**MRPS21 – Small ribosomal subunit protein bS21m in Bos taurus [P82920]**

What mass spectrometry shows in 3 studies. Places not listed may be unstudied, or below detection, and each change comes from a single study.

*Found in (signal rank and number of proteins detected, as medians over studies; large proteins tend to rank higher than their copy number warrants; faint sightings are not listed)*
myoblasts	#590 of 4800 (1 study)
kidney	#3400 of 5200 (1 study)

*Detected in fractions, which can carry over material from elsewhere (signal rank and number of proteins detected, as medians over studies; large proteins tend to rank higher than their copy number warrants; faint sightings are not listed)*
heart, mitochondria	#610 of 3500 (1 study)